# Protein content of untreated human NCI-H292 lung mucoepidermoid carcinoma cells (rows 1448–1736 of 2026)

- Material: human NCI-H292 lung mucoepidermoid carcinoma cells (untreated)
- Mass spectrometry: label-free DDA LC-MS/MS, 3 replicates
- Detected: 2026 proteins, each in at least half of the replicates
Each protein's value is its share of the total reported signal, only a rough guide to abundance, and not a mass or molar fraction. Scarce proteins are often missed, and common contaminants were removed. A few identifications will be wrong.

- Actin-like protein 6A (ACTL6A) [O96019] | 55 ppm
- Lysosomal acid phosphatase (ACP2) [P11117] | 55 ppm
- Eukaryotic translation initiation factor 2A (EIF2A) [Q9BY44] | 55 ppm
- Nucleoporin Nup43 (NUP43) [Q8NFH3] | 55 ppm
- Multidrug resistance-associated protein 1 (ABCC1) [P33527] | 55 ppm
- Sorting nexin-4 (SNX4) [O95219] | 54 ppm
- Golgin subfamily A member 2 (GOLGA2) [Q08379] | 54 ppm
- Membrane-associated progesterone receptor component 1 (PGRMC1) [O00264] | 54 ppm
- Osteoclast-stimulating factor 1 (OSTF1) [Q92882] | 54 ppm
- Pyruvate dehydrogenase protein X component, mitochondrial (PDHX) [O00330] | 54 ppm
- Pyrroline-5-carboxylate reductase 3 (PYCR3) [Q53H96] | 54 ppm
- Proteasomal ubiquitin receptor ADRM1 (ADRM1) [Q16186] | 54 ppm
- CUGBP Elav-like family member 1 (CELF1) [Q92879] | 54 ppm
- Ras GTPase-activating protein-binding protein 2 (G3BP2) [Q9UN86] | 53 ppm
- ATP-binding cassette sub-family F member 3 (ABCF3) [Q9NUQ8] | 53 ppm
- Isoamyl acetate-hydrolyzing esterase 1 homolog (IAH1) [Q2TAA2] | 53 ppm
- Alpha-ketoglutarate-dependent dioxygenase FTO (FTO) [Q9C0B1] | 53 ppm
- Podocalyxin (PODXL) [O00592] | 53 ppm
- Structural maintenance of chromosomes protein 4 (SMC4) [Q9NTJ3] | 53 ppm
- Probable E3 ubiquitin-protein ligase IRF2BPL (IRF2BPL) [Q9H1B7] | 53 ppm
- ELAV-like protein 1 (ELAVL1) [Q15717] | 53 ppm
- Importin subunit alpha-4 (KPNA3) [O00505] | 52 ppm
- Large ribosomal subunit protein mL64 (GADD45GIP1) [Q8TAE8] | 52 ppm
- Zinc finger protein ZPR1 (ZPR1) [O75312] | 52 ppm
- Electrogenic aspartate/glutamate antiporter SLC25A12, mitochondrial (SLC25A12) [O75746] | 52 ppm
- Cdc42-interacting protein 4 (TRIP10) [Q15642] | 51 ppm
- sn-1-specific diacylglycerol lipase ABHD11 (ABHD11) [Q8NFV4] | 51 ppm
- Dihydroorotate dehydrogenase (quinone), mitochondrial (DHODH) [Q02127] | 51 ppm
- FACT complex subunit SSRP1 (SSRP1) [Q08945] | 51 ppm
- Large ribosomal subunit protein uL16m (MRPL16) [Q9NX20] | 51 ppm
- Cytochrome b-c1 complex subunit 9 (UQCR10) [Q9UDW1] | 51 ppm
- Metalloreductase STEAP4 (STEAP4) [Q687X5] | 51 ppm
- ATP-dependent RNA helicase DDX42 (DDX42) [Q86XP3] | 51 ppm
- Unconventional myosin-Ib (MYO1B) [O43795] | 51 ppm
- Golgi-associated PDZ and coiled-coil motif-containing protein (GOPC) [Q9HD26] | 51 ppm
- DNA mismatch repair protein Msh6 (MSH6) [P52701] | 51 ppm
- Cell division cycle 5-like protein (CDC5L) [Q99459] | 51 ppm
- MTOR-associated protein MEAK7 (MEAK7) [Q6P9B6] | 51 ppm
- Cadherin-3 (CDH3) [P22223] | 51 ppm
- Protein S100-A16 (S100A16) [Q96FQ6] | 51 ppm
- Protein lin-7 homolog C (LIN7C) [Q9NUP9] | 50 ppm
- Esterase OVCA2 (OVCA2) [Q8WZ82] | 50 ppm
- Ubiquitin-associated protein 2-like (UBAP2L) [Q14157] | 50 ppm
- RUN and FYVE domain-containing protein 1 (RUFY1) [Q96T51] | 50 ppm
- Deoxycytidylate deaminase (DCTD) [P32321] | 50 ppm
- Ferrochelatase, mitochondrial (FECH) [P22830] | 50 ppm
- Destrin (DSTN) [P60981] | 50 ppm
- Myotrophin (MTPN) [P58546] | 50 ppm
- Long-chain fatty acid transport protein 2 (SLC27A2) [O14975] | 50 ppm
- DDRGK domain-containing protein 1 (DDRGK1) [Q96HY6] | 50 ppm
- Small ribosomal subunit protein mS31 (MRPS31) [Q92665] | 49 ppm
- DnaJ homolog subfamily C member 13 (DNAJC13) [O75165] | 49 ppm
- Exosome complex component RRP46 (EXOSC5) [Q9NQT4] | 49 ppm
- Endoribonuclease LACTB2 (LACTB2) [Q53H82] | 49 ppm
- Syntaxin-16 (STX16) [O14662] | 49 ppm
- Sorting nexin-6 (SNX6) [Q9UNH7] | 49 ppm
- Proteasome subunit beta type-7 (PSMB7) [Q99436] | 49 ppm
- Ribonuclease P protein subunit p30 (RPP30) [P78346] | 49 ppm
- CAAX prenyl protease 1 homolog (ZMPSTE24) [O75844] | 49 ppm
- Replication factor C subunit 3 (RFC3) [P40938] | 49 ppm
- Retinol dehydrogenase 13 (RDH13) [Q8NBN7] | 49 ppm
- Transcription elongation regulator 1 (TCERG1) [O14776] | 48 ppm
- Protein MEMO1 (MEMO1) [Q9Y316] | 48 ppm
- Lanosterol synthase (LSS) [P48449] | 48 ppm
- Sigma non-opioid intracellular receptor 1 (SIGMAR1) [Q99720] | 47 ppm
- DnaJ homolog subfamily A member 2 (DNAJA2) [O60884] | 47 ppm
- Acetyl-CoA acetyltransferase, cytosolic (ACAT2) [Q9BWD1] | 47 ppm
- Echinoderm microtubule-associated protein-like 4 (EML4) [Q9HC35] | 47 ppm
- Suppressor of tumorigenicity 14 protein (ST14) [Q9Y5Y6] | 47 ppm
- Signal recognition particle receptor subunit alpha (SRPRA) [P08240] | 47 ppm
- Mitochondrial glutamate carrier 1 (SLC25A22) [Q9H936] | 47 ppm
- Catechol O-methyltransferase (COMT) [P21964] | 47 ppm
- Deoxyribonuclease-2-alpha (DNASE2) [O00115] | 47 ppm
- ATP-dependent RNA helicase DDX18 (DDX18) [Q9NVP1] | 46 ppm
- Thyroid hormone receptor-associated protein 3 (THRAP3) [Q9Y2W1] | 46 ppm
- Replication protein A 14 kDa subunit (RPA3) [P35244] | 46 ppm
- Protein PRRC2C (PRRC2C) [Q9Y520] | 46 ppm
- Nuclear pore complex protein Nup85 (NUP85) [Q9BW27] | 46 ppm
- CD82 antigen (CD82) [P27701] | 46 ppm
- Translocation protein SEC63 homolog (SEC63) [Q9UGP8] | 46 ppm
- Multiple inositol polyphosphate phosphatase 1 (MINPP1) [Q9UNW1] | 45 ppm
- Disks large homolog 1 (DLG1) [Q12959] | 45 ppm
- Nuclear pore glycoprotein p62 (NUP62) [P37198] | 45 ppm
- DnaJ homolog subfamily B member 11 (DNAJB11) [Q9UBS4] | 45 ppm
- Protein unc-45 homolog A (UNC45A) [Q9H3U1] | 45 ppm
- Ataxin-2-like protein (ATXN2L) [Q8WWM7] | 45 ppm
- Isobutyryl-CoA dehydrogenase, mitochondrial (ACAD8) [Q9UKU7] | 44 ppm
- m-AAA protease-interacting protein 1, mitochondrial (MAIP1) [Q8WWC4] | 44 ppm
- Paxillin (PXN) [P49023] | 44 ppm
- Vacuolar protein sorting-associated protein 4B (VPS4B) [O75351] | 44 ppm
- Cullin-5 (CUL5) [Q93034] | 44 ppm
- Long-chain-fatty-acid--CoA ligase 4 (ACSL4) [O60488] | 44 ppm
- Integrator complex subunit 3 (INTS3) [Q68E01] | 44 ppm
- MICOS complex subunit MIC26 (APOO) [Q9BUR5] | 44 ppm
- Acyl-CoA:lysophosphatidylglycerol acyltransferase 1 (LPGAT1) [Q92604] | 43 ppm
- Peroxiredoxin-like 2A (PRXL2A) [Q9BRX8] | 43 ppm
- N-alpha-acetyltransferase 25, NatB auxiliary subunit (NAA25) [Q14CX7] | 43 ppm
- Acyl-coenzyme A thioesterase 9, mitochondrial (ACOT9) [Q9Y305] | 43 ppm
- Elongin-C (ELOC) [Q15369] | 43 ppm
- Armadillo repeat-containing protein 10 (ARMC10) [Q8N2F6] | 43 ppm
- Large ribosomal subunit protein uL3m (MRPL3) [P09001] | 43 ppm
- Tropomodulin-3 (TMOD3) [Q9NYL9] | 43 ppm
- Ras-related protein Rap-1A (RAP1A) [P62834] | 42 ppm
- Inhibitor of nuclear factor kappa-B kinase-interacting protein (IKBIP) [Q70UQ0] | 42 ppm
- Endophilin-B2 (SH3GLB2) [Q9NR46] | 42 ppm
- Mitochondrial potassium channel (CCDC51) [Q96ER9] | 42 ppm
- Phosphatidylinositol-binding clathrin assembly protein (PICALM) [Q13492] | 42 ppm
- Exosome complex component RRP41 (EXOSC4) [Q9NPD3] | 42 ppm
- COP9 signalosome complex subunit 7b (COPS7B) [Q9H9Q2] | 42 ppm
- Tight junction protein 2 (TJP2) [Q9UDY2] | 42 ppm
- Acyl-protein thioesterase 2 (LYPLA2) [O95372] | 42 ppm
- Ras-related protein Rab-21 (RAB21) [Q9UL25] | 42 ppm
- Ragulator complex protein LAMTOR5 (LAMTOR5) [O43504] | 42 ppm
- F-box only protein 22 (FBXO22) [Q8NEZ5] | 42 ppm
- Coatomer subunit zeta-1 (COPZ1) [P61923] | 42 ppm
- Serine--tRNA ligase, mitochondrial (SARS2) [Q9NP81] | 42 ppm
- Phosphoribosyl pyrophosphate synthase-associated protein 2 (PRPSAP2) [O60256] | 42 ppm
- THO complex subunit 2 (THOC2) [Q8NI27] | 41 ppm
- Nardilysin (NRDC) [O43847] | 41 ppm
- Large ribosomal subunit protein mL46 (MRPL46) [Q9H2W6] | 41 ppm
- Fermitin family homolog 2 (FERMT2) [Q96AC1] | 41 ppm
- Structural maintenance of chromosomes protein 3 (SMC3) [Q9UQE7] | 41 ppm
- ADP-ribosylation factor 6 (ARF6) [P62330] | 41 ppm
- Ras-related protein Rab-32 (RAB32) [Q13637] | 41 ppm
- Glycylpeptide N-tetradecanoyltransferase 1 (NMT1) [P30419] | 41 ppm
- Translin-associated protein X (TSNAX) [Q99598] | 41 ppm
- Corrinoid adenosyltransferase MMAB (MMAB) [Q96EY8] | 41 ppm
- Transducin-like enhancer protein 3 (TLE3) [Q04726] | 41 ppm
- Secretory carrier-associated membrane protein 1 (SCAMP1) [O15126] | 41 ppm
- Mitochondrial import inner membrane translocase subunit Tim9 (TIMM9) [Q9Y5J7] | 41 ppm
- 3-ketodihydrosphingosine reductase (KDSR) [Q06136] | 41 ppm
- E3 ubiquitin-protein ligase UBR4 (UBR4) [Q5T4S7] | 41 ppm
- Golgin subfamily B member 1 (GOLGB1) [Q14789] | 41 ppm
- Nectin-1 (NECTIN1) [Q15223] | 41 ppm
- RNA-binding protein 14 (RBM14) [Q96PK6] | 40 ppm
- Serine/threonine-protein phosphatase PP1-beta catalytic subunit (PPP1CB) [P62140] | 40 ppm
- Coiled-coil domain-containing protein 6 (CCDC6) [Q16204] | 40 ppm
- Proto-oncogene tyrosine-protein kinase Src (SRC) [P12931] | 40 ppm
- Mitochondrial antiviral-signaling protein (MAVS) [Q7Z434] | 40 ppm
- Eukaryotic translation elongation factor 1 epsilon-1 (EEF1E1) [O43324] | 40 ppm
- Developmentally-regulated GTP-binding protein 2 (DRG2) [P55039] | 40 ppm
- Large ribosomal subunit protein uL10m (MRPL10) [Q7Z7H8] | 40 ppm
- ATP-dependent RNA helicase DHX30 (DHX30) [Q7L2E3] | 40 ppm
- RNA 3'-terminal phosphate cyclase (RTCA) [O00442] | 40 ppm
- E3 ubiquitin-protein ligase RNF213 (RNF213) [Q63HN8] | 40 ppm
- Cytochrome c oxidase assembly factor 6 homolog (COA6) [Q5JTJ3] | 40 ppm
- Serine/threonine-protein phosphatase 2A 56 kDa regulatory subunit delta isoform (PPP2R5D) [Q14738] | 40 ppm
- Methylcrotonoyl-CoA carboxylase subunit alpha, mitochondrial (MCCC1) [Q96RQ3] | 39 ppm
- Proteasome assembly chaperone 3 (PSMG3) [Q9BT73] | 39 ppm
- Guanine nucleotide-binding protein subunit alpha-11 (GNA11) [P29992] | 39 ppm
- Stromal membrane-associated protein 1 (SMAP1) [Q8IYB5] | 39 ppm
- Transcription factor p65 (RELA) [Q04206] | 39 ppm
- DNA-directed RNA polymerases I and III subunit RPAC1 (POLR1C) [O15160] | 39 ppm
- Peptidyl-prolyl cis-trans isomerase FKBP8 (FKBP8) [Q14318] | 39 ppm
- Protein cholesin (CHLSN) [Q9BRJ6] | 38 ppm
- DNA polymerase delta subunit 2 (POLD2) [P49005] | 38 ppm
- BAR/IMD domain-containing adapter protein 2 (BAIAP2) [Q9UQB8] | 38 ppm
- Oxidized low-density lipoprotein receptor 1 (OLR1) [P78380] | 38 ppm
- ATPase family AAA domain-containing protein 3C (ATAD3C/ATAD3A) [Q5T2N8] | 38 ppm
- Ribosome biogenesis protein BRX1 homolog (BRIX1) [Q8TDN6] | 38 ppm
- Prostaglandin reductase 1 (PTGR1) [Q14914] | 38 ppm
- Very-long-chain enoyl-CoA reductase (TECR) [Q9NZ01] | 38 ppm
- ADP-ribosylation factor GTPase-activating protein 2 (ARFGAP2) [Q8N6H7] | 38 ppm
- Leucine-rich repeat-containing protein 47 (LRRC47) [Q8N1G4] | 38 ppm
- Acyl carrier protein, mitochondrial (NDUFAB1) [O14561] | 37 ppm
- Solute carrier family 53 member 1 (XPR1) [Q9UBH6] | 37 ppm
- CCR4-NOT transcription complex subunit 9 (CNOT9) [Q92600] | 37 ppm
- Lysosomal Pro-X carboxypeptidase (PRCP) [P42785] | 37 ppm
- Signal peptidase complex subunit 1 (SPCS1) [Q9Y6A9] | 37 ppm
- Ras-related protein Rab-34 (RAB34) [Q9BZG1] | 37 ppm
- Mitochondrial amidoxime reducing component 2 (MTARC2) [Q969Z3] | 37 ppm
- Lipoamide acyltransferase component of branched-chain alpha-keto acid dehydrogenase complex, mitochondrial (DBT) [P11182] | 37 ppm
- Protein PML (PML) [P29590] | 37 ppm
- Succinate dehydrogenase assembly factor 2, mitochondrial (SDHAF2) [Q9NX18] | 37 ppm
- ATP-binding cassette sub-family B member 10, mitochondrial (ABCB10) [Q9NRK6] | 37 ppm
- Zinc finger CCCH-type antiviral protein 1 (ZC3HAV1) [Q7Z2W4] | 37 ppm
- Methionine aminopeptidase 2 (METAP2) [P50579] | 37 ppm
- Caldesmon (CALD1) [Q05682] | 36 ppm
- N-acylneuraminate cytidylyltransferase (CMAS) [Q8NFW8] | 36 ppm
- COP9 signalosome complex subunit 7a (COPS7A) [Q9UBW8] | 36 ppm
- UDP-N-acetylhexosamine pyrophosphorylase (UAP1) [Q16222] | 36 ppm
- Hexokinase-2 (HK2) [P52789] | 36 ppm
- Replication protein A 32 kDa subunit (RPA2) [P15927] | 36 ppm
- tRNA (guanine(27)-N(2))-dimethyltransferase (TRMT1L) [Q7Z2T5] | 36 ppm
- N-terminal kinase-like protein (SCYL1) [Q96KG9] | 36 ppm
- Nucleoplasmin-3 (NPM3) [O75607] | 36 ppm
- Glutamine-dependent NAD(+) synthetase (NADSYN1) [Q6IA69] | 36 ppm
- Nucleolar and coiled-body phosphoprotein 1 (NOLC1) [Q14978] | 36 ppm
- Casein kinase II subunit beta (CSNK2B) [P67870] | 36 ppm
- Exosome complex component 10 (EXOSC10) [Q01780] | 35 ppm
- tRNA (guanine-N(7)-)-methyltransferase (METTL1) [Q9UBP6] | 35 ppm
- Cullin-4B (CUL4B) [Q13620] | 35 ppm
- Transportin-2 (TNPO2) [O14787] | 35 ppm
- COP9 signalosome complex subunit 5 (COPS5) [Q92905] | 35 ppm
- Condensin complex subunit 1 (NCAPD2) [Q15021] | 35 ppm
- RNA-binding protein NOB1 (NOB1) [Q9ULX3] | 35 ppm
- Ribosome maturation protein SBDS (SBDS) [Q9Y3A5] | 35 ppm
- Brefeldin A-inhibited guanine nucleotide-exchange protein 1 (ARFGEF1) [Q9Y6D6] | 35 ppm
- Probable ATP-dependent RNA helicase DDX23 (DDX23) [Q9BUQ8] | 34 ppm
- Probable cysteine--tRNA ligase, mitochondrial (CARS2) [Q9HA77] | 34 ppm
- Testin (TES) [Q9UGI8] | 34 ppm
- Large ribosomal subunit protein eL38 (RPL38) [P63173] | 34 ppm
- Casein kinase I isoform alpha (CSNK1A1) [P48729] | 34 ppm
- Inositol monophosphatase 1 (IMPA1) [P29218] | 34 ppm
- Bifunctional 3'-phosphoadenosine 5'-phosphosulfate synthase 1 (PAPSS1) [O43252] | 34 ppm
- Protein NipSnap homolog 1 (NIPSNAP1) [Q9BPW8] | 34 ppm
- Adrenodoxin, mitochondrial (FDX1) [P10109] | 33 ppm
- Interferon-induced 35 kDa protein (IFI35) [P80217] | 33 ppm
- Splicing factor 3B subunit 6 (SF3B6) [Q9Y3B4] | 33 ppm
- Mitogen-activated protein kinase 14 (MAPK14) [Q16539] | 33 ppm
- Tensin-3 (TNS3) [Q68CZ2] | 33 ppm
- Reticulon-3 (RTN3) [O95197] | 33 ppm
- Nuclear factor NF-kappa-B p105 subunit (NFKB1) [P19838] | 33 ppm
- Exportin-7 (XPO7) [Q9UIA9] | 33 ppm
- Plasma membrane calcium-transporting ATPase 1 (ATP2B1) [P20020] | 33 ppm
- 14-3-3 protein eta (YWHAH) [Q04917] | 33 ppm
- Serine hydroxymethyltransferase, cytosolic (SHMT1) [P34896] | 33 ppm
- MOB kinase activator 1B (MOB1B/MOB1A) [Q7L9L4] | 32 ppm
- Cytoplasmic dynein 1 light intermediate chain 1 (DYNC1LI1) [Q9Y6G9] | 32 ppm
- CAP-Gly domain-containing linker protein 1 (CLIP1) [P30622] | 32 ppm
- Polypeptide N-acetylgalactosaminyltransferase 1 (GALNT1) [Q10472] | 32 ppm
- Shootin-1 (SHTN1) [A0MZ66] | 32 ppm
- Enoyl-[acyl-carrier-protein] reductase, mitochondrial (MECR) [Q9BV79] | 32 ppm
- Iron-sulfur cluster assembly enzyme ISCU (ISCU) [Q9H1K1] | 32 ppm
- Leucyl-cystinyl aminopeptidase (LNPEP) [Q9UIQ6] | 32 ppm
- 3-oxoacyl-[acyl-carrier-protein] reductase (CBR4) [Q8N4T8] | 32 ppm
- NADH dehydrogenase [ubiquinone] 1 alpha subcomplex subunit 8 (NDUFA8) [P51970] | 32 ppm
- Complement C3 (C3) [P01024] | 32 ppm
- Mitochondrial Rho GTPase 2 (RHOT2) [Q8IXI1] | 31 ppm
- Serine protease HTRA2, mitochondrial (HTRA2) [O43464] | 31 ppm
- Splicing factor 3B subunit 5 (SF3B5) [Q9BWJ5] | 31 ppm
- Nuclear factor NF-kappa-B p100 subunit (NFKB2) [Q00653] | 31 ppm
- Arf-GAP domain and FG repeat-containing protein 1 (AGFG1) [P52594] | 31 ppm
- BAG family molecular chaperone regulator 2 (BAG2) [O95816] | 31 ppm
- BPI fold-containing family A member 1 (BPIFA1) [Q9NP55] | 31 ppm
- Protein NipSnap homolog 3A (NIPSNAP3A) [Q9UFN0] | 31 ppm
- Mitochondrial import inner membrane translocase subunit Tim23 (TIMM23/TIMM23B) [O14925] | 31 ppm
- Geranylgeranyl transferase type-2 subunit alpha (RABGGTA) [Q92696] | 30 ppm
- Proteasome activator complex subunit 4 (PSME4) [Q14997] | 30 ppm
- 5'-3' exoribonuclease 2 (XRN2) [Q9H0D6] | 30 ppm
- Nuclear pore complex protein Nup214 (NUP214) [P35658] | 30 ppm
- Mitochondrial import receptor subunit TOM34 (TOMM34) [Q15785] | 30 ppm
- Vacuolar protein sorting-associated protein 28 homolog (VPS28) [Q9UK41] | 30 ppm
- Dynein light chain 2, cytoplasmic (DYNLL2) [Q96FJ2] | 30 ppm
- Putative divalent cation/proton antiporter TMEM165 (TMEM165) [Q9HC07] | 30 ppm
- Cold shock domain-containing protein E1 (CSDE1) [O75534] | 30 ppm
- Trafficking protein particle complex subunit 5 (TRAPPC5) [Q8IUR0] | 30 ppm
- Envoplakin (EVPL) [Q92817] | 30 ppm
- U1 small nuclear ribonucleoprotein 70 kDa (SNRNP70) [P08621] | 30 ppm
- cAMP-dependent protein kinase type II-alpha regulatory subunit (PRKAR2A) [P13861] | 30 ppm
- Chloride intracellular channel protein 4 (CLIC4) [Q9Y696] | 30 ppm
- DCN1-like protein 1 (DCUN1D1) [Q96GG9] | 30 ppm
- Serine/threonine-protein phosphatase 6 catalytic subunit (PPP6C) [O00743] | 30 ppm
- Cleavage and polyadenylation specificity factor subunit 7 (CPSF7) [Q8N684] | 29 ppm
- Dipeptidyl peptidase 2 (DPP7) [Q9UHL4] | 29 ppm
- Metaxin-1 (MTX1) [Q13505] | 29 ppm
- UMP-CMP kinase (CMPK1) [P30085] | 29 ppm
- Heterogeneous nuclear ribonucleoprotein L-like (HNRNPLL) [Q8WVV9] | 29 ppm
- 2',5'-phosphodiesterase 12 (PDE12) [Q6L8Q7] | 29 ppm
- Uroporphyrinogen decarboxylase (UROD) [P06132] | 29 ppm
- Deoxynucleoside triphosphate triphosphohydrolase SAMHD1 (SAMHD1) [Q9Y3Z3] | 29 ppm
- Pre-mRNA-processing factor 40 homolog A (PRPF40A) [O75400] | 29 ppm
- Aspartyl/asparaginyl beta-hydroxylase (ASPH) [Q12797] | 29 ppm
- Tubulin-specific chaperone A (TBCA) [O75347] | 29 ppm
- Eukaryotic translation initiation factor 5B (EIF5B) [O60841] | 28 ppm
- Mitochondrial-processing peptidase subunit alpha (PMPCA) [Q10713] | 28 ppm
- Peroxisomal acyl-coenzyme A oxidase 3 (ACOX3) [O15254] | 28 ppm
- UBX domain-containing protein 4 (UBXN4) [Q92575] | 28 ppm
- Exosome complex component RRP45 (EXOSC9) [Q06265] | 28 ppm
- Frizzled-6 (FZD6) [O60353] | 28 ppm
- Translation initiation factor eIF2B subunit alpha (EIF2B1) [Q14232] | 28 ppm
- Casein kinase II subunit alpha' (CSNK2A2) [P19784] | 28 ppm
- Ribulose-phosphate 3-epimerase (RPE) [Q96AT9] | 28 ppm
- RNA-binding protein 25 (RBM25) [P49756] | 28 ppm
- AP-3 complex subunit delta-1 (AP3D1) [O14617] | 28 ppm
- Protein phosphatase 1 regulatory subunit 14B (PPP1R14B) [Q96C90] | 28 ppm
- Nuclear pore membrane glycoprotein 210 (NUP210) [Q8TEM1] | 28 ppm
- Peptidyl-prolyl cis-trans isomerase-like 1 (PPIL1) [Q9Y3C6] | 27 ppm
- DNA polymerase delta catalytic subunit (POLD1) [P28340] | 27 ppm
- Parafibromin (CDC73) [Q6P1J9] | 27 ppm
- Cleavage and polyadenylation specificity factor subunit 6 (CPSF6) [Q16630] | 27 ppm
- Mitochondrial inner membrane m-AAA protease component paraplegin (SPG7) [Q9UQ90] | 27 ppm
- Serpin B13 (SERPINB13) [Q9UIV8] | 27 ppm
- Mitochondrial fission factor (MFF) [Q9GZY8] | 27 ppm
- Ras-related protein Rab-35 (RAB35) [Q15286] | 27 ppm
- Large ribosomal subunit protein mL48 (MRPL48) [Q96GC5] | 27 ppm
- CD2-associated protein (CD2AP) [Q9Y5K6] | 27 ppm
- cAMP-dependent protein kinase catalytic subunit alpha (PRKACA) [P17612] | 27 ppm
- AP-1 complex subunit beta-1 (AP1B1) [Q10567] | 27 ppm